Macaca fascicularis CHL1, Cell adhesion molecule L1 like

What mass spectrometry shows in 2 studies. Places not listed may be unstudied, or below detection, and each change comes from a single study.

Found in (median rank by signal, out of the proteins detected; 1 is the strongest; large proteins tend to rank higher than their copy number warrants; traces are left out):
- cerebral cortex	no. 710 of 5300 (1 study)
- spinal cord	no. 1200 of 5200 (1 study)

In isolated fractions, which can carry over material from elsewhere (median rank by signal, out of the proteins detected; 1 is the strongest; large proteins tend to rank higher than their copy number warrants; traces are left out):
- cerebral cortex, synaptosomes	no. 680 of 7900 (1 study)